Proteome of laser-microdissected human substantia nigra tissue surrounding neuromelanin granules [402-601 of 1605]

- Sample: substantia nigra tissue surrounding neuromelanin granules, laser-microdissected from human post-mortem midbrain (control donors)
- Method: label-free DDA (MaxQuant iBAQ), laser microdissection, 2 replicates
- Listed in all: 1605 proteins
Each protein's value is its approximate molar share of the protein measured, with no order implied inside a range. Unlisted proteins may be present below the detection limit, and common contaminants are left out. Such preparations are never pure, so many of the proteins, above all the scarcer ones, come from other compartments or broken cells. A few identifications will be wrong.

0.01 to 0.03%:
- ABHD10 (Palmitoyl-protein thioesterase ABHD10, mitochondrial): usual location: mitochondrion
- ACP1 (Low molecular weight phosphotyrosine protein phosphatase): usual location: cytoplasm
- ADH5 (Alcohol dehydrogenase class-3): usual location: cytoplasm
- AHCY (Adenosylhomocysteinase): usual location: cytoplasm and melanosome
- AK3 (GTP:AMP phosphotransferase AK3, mitochondrial): usual location: mitochondrion
- AKR1A1 (Aldo-keto reductase family 1 member A1): usual location: cytoplasm and cytosol
- AKR7A2 (Aflatoxin B1 aldehyde reductase member 2): usual location: mitochondrion and Golgi
- ALAD (Delta-aminolevulinic acid dehydratase): usual location: cytoplasm and cytosol
- ANXA2/ANXA2P2 (Annexin A2): usual location: secreted and extracellular space
- AP2A1 (AP-2 complex subunit alpha-1): usual location: cell membrane and membrane
- APRT (Adenine phosphoribosyltransferase): usual location: cytoplasm
- ARF4 (ADP-ribosylation factor 4): usual location: Golgi and membrane
- ARL3 (ADP-ribosylation factor-like protein 3): usual location: Golgi and cytoplasm
- ARL6IP5 (PRA1 family protein 3): usual location: endoplasmic reticulum and cell membrane
- ARL8B (ADP-ribosylation factor-like protein 8B): usual location: late endosome membrane and lysosome
- ASAH1 (Acid ceramidase): usual location: lysosome and secreted
- ATOX1 (Copper transport protein ATOX1)
- ATP1B2 (Sodium/potassium-transporting ATPase subunit beta-2): usual location: cell membrane
- ATP2B2 (Plasma membrane calcium-transporting ATPase 2): usual location: cell membrane and synapse
- ATP6V0A1 (V-type proton ATPase 116 kDa subunit a 1): usual location: cytoplasmic vesicle and clathrin-coated vesicle membrane
- ATP6V1C1 (V-type proton ATPase subunit C 1): usual location: cytoplasmic vesicle and secretory vesicle
- ATP6V1D (V-type proton ATPase subunit D): usual location: membrane and cytoplasmic vesicle
- ATP6V1H (V-type proton ATPase subunit H): usual location: cytoplasmic vesicle and clathrin-coated vesicle membrane
- ATP8A1 (Phospholipid-transporting ATPase IA): usual location: cytoplasmic vesicle and secretory vesicle
- BCAN (Brevican core protein): usual location: secreted and extracellular space
- BIN1 (Myc box-dependent-interacting protein 1): usual location: nucleus and cytoplasm
- BLVRB (Flavin reductase (NADPH)): usual location: cytoplasm
- C1QBP (Complement component 1 Q subcomponent-binding protein, mitochondrial): usual location: mitochondrion and nucleus
- CADM2 (Cell adhesion molecule 2): usual location: cell membrane and synapse
- CADM3 (Cell adhesion molecule 3): usual location: cell membrane and cell junction
- CADM4 (Cell adhesion molecule 4): usual location: membrane
- CALR (Calreticulin): usual location: endoplasmic reticulum and cytoplasm
- CAND1 (Cullin-associated NEDD8-dissociated protein 1): usual location: cytoplasm and nucleus
- CAPNS1 (Calpain small subunit 1): usual location: cytoplasm and cell membrane
- CCT2 (T-complex protein 1 subunit beta): usual location: cytoplasm
- CCT3 (T-complex protein 1 subunit gamma): usual location: cytoplasm
- CCT4 (T-complex protein 1 subunit delta): usual location: cytoplasm and melanosome
- CEND1 (Cell cycle exit and neuronal differentiation protein 1): usual location: membrane
- CISD1 (CDGSH iron-sulfur domain-containing protein 1): usual location: mitochondrion
- CLU (Clusterin): usual location: secreted and cytoplasm
- CNTNAP1 (Contactin-associated protein 1): usual location: membrane and cell junction
- COX7A2L (Cytochrome c oxidase subunit 7A2-like, mitochondrial): usual location: mitochondrion
- CRIP2 (Cysteine-rich protein 2)
- CST3 (Cystatin-C): usual location: secreted
- CTSB (Cathepsin B): usual location: lysosome and melanosome
- CYB5B (Cytochrome b5 type B): usual location: mitochondrion
- CYB5R3 (NADH-cytochrome b5 reductase 3): usual location: endoplasmic reticulum and mitochondrion
- CYC1 (Cytochrome c1, heme protein, mitochondrial): usual location: mitochondrion
- CYRIB (CYFIP-related Rac1 interactor B): usual location: membrane and mitochondrion
- DCXR (L-xylulose reductase): usual location: membrane
- DDT/DDTL (D-dopachrome decarboxylase): usual location: cytoplasm
- DLAT (Dihydrolipoyllysine-residue acetyltransferase component of pyruvate dehydrogenase complex, mitochondrial): usual location: mitochondrion
- DTD1 (D-aminoacyl-tRNA deacylase 1): usual location: nucleus and cytoplasm
- DYNC1H1 (Cytoplasmic dynein 1 heavy chain 1): usual location: cytoplasm and cytoskeleton
- DYNLT3 (Dynein light chain Tctex-type 3): usual location: nucleus and cytoplasm
- ECH1 (Delta(3,5)-Delta(2,4)-dienoyl-CoA isomerase, mitochondrial): usual location: mitochondrion and peroxisome
- ECHS1 (Enoyl-CoA hydratase, mitochondrial): usual location: mitochondrion
- ENPP6 (Glycerophosphocholine cholinephosphodiesterase ENPP6): usual location: cell membrane
- EPB41L2 (Band 4.1-like protein 2): usual location: cytoplasm and cytoskeleton
- EPHX1 (Epoxide hydrolase 1): usual location: microsome membrane and endoplasmic reticulum
- EPN1 (Epsin-1): usual location: cytoplasm and cell membrane
- ERMN (Ermin): usual location: cytoplasm and cytoskeleton
- ETFA (Electron transfer flavoprotein subunit alpha, mitochondrial): usual location: mitochondrion
- FAM162A (Protein FAM162A): usual location: mitochondrion
- FH (Fumarate hydratase, mitochondrial): usual location: mitochondrion and cytoplasm
- FIS1 (Mitochondrial fission 1 protein): usual location: mitochondrion and peroxisome
- FKBP2 (Peptidyl-prolyl cis-trans isomerase FKBP2): usual location: endoplasmic reticulum
- FXYD6 (FXYD domain-containing ion transport regulator 6): usual location: cell membrane
- GET3 (ATPase GET3): usual location: cytoplasm and endoplasmic reticulum
- GNAI1 (Guanine nucleotide-binding protein G(i) subunit alpha-1): usual location: nucleus and cytoplasm
- GRHPR (Glyoxylate reductase/hydroxypyruvate reductase)
- GSTM2 (Glutathione S-transferase Mu 2): usual location: cytoplasm
- H2AZ2/H2AZ1 (Histone H2A.V): usual location: nucleus and chromosome
- HACD3 (Very-long-chain (3R)-3-hydroxyacyl-CoA dehydratase 3): usual location: endoplasmic reticulum
- HAGH (Hydroxyacylglutathione hydrolase, mitochondrial): usual location: mitochondrion and cytoplasm
- HEBP1 (Heme-binding protein 1): usual location: cytoplasm
- HEPACAM (Hepatic and glial cell adhesion molecule): usual location: cytoplasm and cell membrane
- HINT3 (Adenosine 5'-monophosphoramidase HINT3): usual location: cytoplasm and nucleus
- HNRNPK (Heterogeneous nuclear ribonucleoprotein K): usual location: cytoplasm and nucleus
- HSPA2 (Heat shock-related 70 kDa protein 2): usual location: cytoplasm and cytoskeleton
- IDH3B (Isocitrate dehydrogenase [NAD] subunit beta, mitochondrial): usual location: mitochondrion
- IGHG2 (Immunoglobulin heavy constant gamma 2): usual location: secreted and cell membrane
- IMMT (MICOS complex subunit MIC60): usual location: mitochondrion
- IMPA1 (Inositol monophosphatase 1): usual location: cytoplasm
- KBTBD11 (Kelch repeat and BTB domain-containing protein 11)
- LAMP5 (Lysosome-associated membrane glycoprotein 5): usual location: cell membrane and cytoplasmic vesicle
- LHPP (Phospholysine phosphohistidine inorganic pyrophosphate phosphatase): usual location: cytoplasm and nucleus
- LIN7C/LIN7A (Protein lin-7 homolog C): usual location: cell membrane and basolateral cell membrane
- MAP1A (Microtubule-associated protein 1A): usual location: cytoplasm and cytoskeleton
- MAP2 (Microtubule-associated protein 2): usual location: cytoplasm and cytoskeleton
- MAP6 (Microtubule-associated protein 6): usual location: cytoplasm and cytoskeleton
- MAPK3 (Mitogen-activated protein kinase 3): usual location: cytoplasm and nucleus
- MAPRE1 (Microtubule-associated protein RP/EB family member 1): usual location: cytoplasm and cytoskeleton
- MARCKSL1 (MARCKS-related protein): usual location: cytoplasm and cytoskeleton
- MCM5 (DNA replication licensing factor MCM5): usual location: nucleus and chromosome
- MGST1 (Microsomal glutathione S-transferase 1): usual location: endoplasmic reticulum and mitochondrion
- MT-ATP8 (ATP synthase F(0) complex subunit 8): usual location: mitochondrion
- MYADM (Myeloid-associated differentiation marker): usual location: membrane
- MYL12B/MYL12A/MYL9 (Myosin regulatory light chain 12B)
- MYL6 (Myosin light polypeptide 6)
- MYL6B (Myosin light chain 6B)
- NAPA (Alpha-soluble NSF attachment protein): usual location: cell membrane
- NAPG (Gamma-soluble NSF attachment protein): usual location: membrane and Golgi
- NDRG4 (Protein NDRG4): usual location: cytoplasm and cytosol
- NDUFA10 (NADH dehydrogenase [ubiquinone] 1 alpha subcomplex subunit 10, mitochondrial): usual location: mitochondrion
- NDUFA11 (NADH dehydrogenase [ubiquinone] 1 alpha subcomplex subunit 11): usual location: mitochondrion
- NDUFA2 (NADH dehydrogenase [ubiquinone] 1 alpha subcomplex subunit 2): usual location: mitochondrion
- NDUFA5 (NADH dehydrogenase [ubiquinone] 1 alpha subcomplex subunit 5): usual location: mitochondrion
- NDUFA8 (NADH dehydrogenase [ubiquinone] 1 alpha subcomplex subunit 8): usual location: mitochondrion
- NDUFA9 (NADH dehydrogenase [ubiquinone] 1 alpha subcomplex subunit 9, mitochondrial): usual location: mitochondrion
- NDUFB11 (NADH dehydrogenase [ubiquinone] 1 beta subcomplex subunit 11, mitochondrial): usual location: mitochondrion
- NDUFB3 (NADH dehydrogenase [ubiquinone] 1 beta subcomplex subunit 3): usual location: mitochondrion
- NDUFS1 (NADH-ubiquinone oxidoreductase 75 kDa subunit, mitochondrial): usual location: mitochondrion
- NDUFS2 (NADH dehydrogenase [ubiquinone] iron-sulfur protein 2, mitochondrial): usual location: mitochondrion
- NDUFV2 (NADH dehydrogenase [ubiquinone] flavoprotein 2, mitochondrial): usual location: mitochondrion
- NHERF1 (Na(+)/H(+) exchange regulatory cofactor NHE-RF1): usual location: cytoplasm and apical cell membrane
- NIPSNAP2 (Protein NipSnap homolog 2): usual location: mitochondrion
- NNT (NAD(P) transhydrogenase, mitochondrial): usual location: mitochondrion
- NTM (Neurotrimin): usual location: cell membrane
- OXCT1 (Succinyl-CoA:3-ketoacid coenzyme A transferase 1, mitochondrial): usual location: mitochondrion
- PAFAH1B1 (Platelet-activating factor acetylhydrolase IB subunit beta): usual location: cytoplasm and cytoskeleton
- PAFAH1B2 (Platelet-activating factor acetylhydrolase IB subunit alpha2): usual location: cytoplasm
- PAFAH1B3 (Platelet-activating factor acetylhydrolase IB subunit alpha1): usual location: cytoplasm
- PCBD1 (Pterin-4-alpha-carbinolamine dehydratase): usual location: cytoplasm and nucleus
- PCBP1 (Poly(rC)-binding protein 1): usual location: nucleus and cytoplasm
- PCBP2 (Poly(rC)-binding protein 2): usual location: nucleus and cytoplasm
- PDHA1 (Pyruvate dehydrogenase E1 component subunit alpha, somatic form, mitochondrial): usual location: mitochondrion
- PDXK (Pyridoxal kinase): usual location: cytoplasm and cytosol
- PFKP (ATP-dependent 6-phosphofructokinase, platelet type): usual location: cytoplasm
- PGLS (6-phosphogluconolactonase): usual location: cytoplasm
- PGM1 (Phosphoglucomutase-1): usual location: cytoplasm
- PHYHIP (Phytanoyl-CoA hydroxylase-interacting protein)
- PHYHIPL (Phytanoyl-CoA hydroxylase-interacting protein-like)
- PLEC (Plectin): usual location: cytoplasm and cytoskeleton
- PLEKHB1 (Pleckstrin homology domain-containing family B member 1): usual location: membrane and cytoplasm
- PPP1R1B (Protein phosphatase 1 regulatory subunit 1B): usual location: cytoplasm
- PPP2CA/PPP2CB (Serine/threonine-protein phosphatase 2A catalytic subunit alpha isoform): usual location: cytoplasm and nucleus
- PRAF2 (PRA1 family protein 2): usual location: endosome membrane
- PRRT2 (Proline-rich transmembrane protein 2): usual location: cell membrane and presynaptic cell membrane
- PSMA6 (Proteasome subunit alpha type-6): usual location: cytoplasm and nucleus
- PTGES3 (Prostaglandin E synthase 3): usual location: cytoplasm
- PTPA (Serine/threonine-protein phosphatase 2A activator): usual location: cytoplasm and nucleus
- PTPRZ1 (Receptor-type tyrosine-protein phosphatase zeta): usual location: cell membrane and secreted
- PURA (Transcriptional activator protein Pur-alpha): usual location: nucleus
- PVALB (Parvalbumin alpha)
- RAB12 (Ras-related protein Rab-12): usual location: recycling endosome membrane and lysosome
- RAB14 (Ras-related protein Rab-14): usual location: recycling endosome and early endosome membrane
- RAB1A (Ras-related protein Rab-1A): usual location: Golgi and endoplasmic reticulum
- RALA (Ras-related protein Ral-A): usual location: cell membrane and cleavage furrow
- RANBP1 (Ran-specific GTPase-activating protein)
- RAP1GDS1 (Rap1 GTPase-GDP dissociation stimulator 1): usual location: cytoplasm and cytosol
- RBP1 (Retinol-binding protein 1): usual location: cytoplasm and lipid droplet
- RHOA/RHOC (Transforming protein RhoA): usual location: cell membrane and cytoplasm
- RNH1 (Ribonuclease inhibitor): usual location: cytoplasm and nucleus
- RPL12 (Large ribosomal subunit protein uL11): usual location: cytoplasm
- RPL14 (Large ribosomal subunit protein eL14): usual location: cytoplasm
- RPL18 (Large ribosomal subunit protein eL18): usual location: cytoplasm and cytosol
- RPL29 (Large ribosomal subunit protein eL29): usual location: cytoplasm
- RPL34 (Large ribosomal subunit protein eL34): usual location: cytoplasm and cytosol
- RPL35 (Large ribosomal subunit protein uL29): usual location: cytoplasm
- RPLP1 (Large ribosomal subunit protein P1)
- RPLP2 (Large ribosomal subunit protein P2)
- RPS18 (Small ribosomal subunit protein uS13): usual location: cytoplasm
- RPS20 (Small ribosomal subunit protein uS10): usual location: cytoplasm
- RPS26/RPS26P11 (Small ribosomal subunit protein eS26): usual location: cytoplasm and cytosol
- RPS3 (Small ribosomal subunit protein uS3): usual location: cytoplasm and nucleus
- RPSA/RPSA2 (Small ribosomal subunit protein uS2): usual location: cell membrane and cytoplasm
- SCCPDH (Saccharopine dehydrogenase-like oxidoreductase)
- SDHB (Succinate dehydrogenase [ubiquinone] iron-sulfur subunit, mitochondrial): usual location: mitochondrion
- SELENBP1 (Methanethiol oxidase): usual location: nucleus and cytoplasm
- SEPTIN4 (Septin-4): usual location: cytoplasm and cell projection
- SERPINA3 (Alpha-1-antichymotrypsin): usual location: secreted
- SH3BGRL3 (SH3 domain-binding glutamic acid-rich-like protein 3): usual location: cytoplasm and cytosol
- SH3GLB2 (Endophilin-B2): usual location: cytoplasm
- SLC25A12 (Electrogenic aspartate/glutamate antiporter SLC25A12, mitochondrial): usual location: mitochondrion
- SLC25A13 (Electrogenic aspartate/glutamate antiporter SLC25A13, mitochondrial): usual location: mitochondrion
- SLC25A22 (Mitochondrial glutamate carrier 1): usual location: mitochondrion
- SLC3A2 (Amino acid transporter heavy chain SLC3A2): usual location: apical cell membrane and cell membrane
- SSBP1 (Single-stranded DNA-binding protein, mitochondrial): usual location: mitochondrion
- STIP1 (Stress-induced-phosphoprotein 1): usual location: cytoplasm and nucleus
- STUM (Protein stum homolog): usual location: membrane
- SYPL1 (Synaptophysin like 1)
- TBCB (Tubulin-folding cofactor B): usual location: cytoplasm and cytoskeleton
- TCP1 (T-complex protein 1 subunit alpha): usual location: cytoplasm and cytosol
- TF (Serotransferrin): usual location: secreted
- TH (Tyrosine 3-monooxygenase): usual location: cytoplasm and perinuclear region
- TIMM8A (Mitochondrial import inner membrane translocase subunit Tim8 A): usual location: mitochondrion
- TIMM9 (Mitochondrial import inner membrane translocase subunit Tim9): usual location: mitochondrion
- TMEM205 (Transmembrane protein 205): usual location: membrane
- TOMM70 (Mitochondrial import receptor subunit TOM70): usual location: mitochondrion
- TPT1 (Translationally-controlled tumor protein): usual location: cytoplasm
- TXNDC17 (Thioredoxin domain-containing protein 17): usual location: cytoplasm
- TXNL1 (Thioredoxin-like protein 1): usual location: cytoplasm and nucleus
- UFM1 (Ubiquitin-fold modifier 1): usual location: nucleus and cytoplasm
- UQCR10 (Cytochrome b-c1 complex subunit 9): usual location: mitochondrion
- VAMP1 (Vesicle-associated membrane protein 1): usual location: cytoplasmic vesicle and secretory vesicle
- VAPB (Vesicle-associated membrane protein-associated protein B/C): usual location: endoplasmic reticulum
- VCP (Transitional endoplasmic reticulum ATPase): usual location: cytoplasm and cytosol
- WBP2 (WW domain-binding protein 2): usual location: cytoplasm and nucleus
- WDR1 (WD repeat-containing protein 1): usual location: cytoplasm and cytoskeleton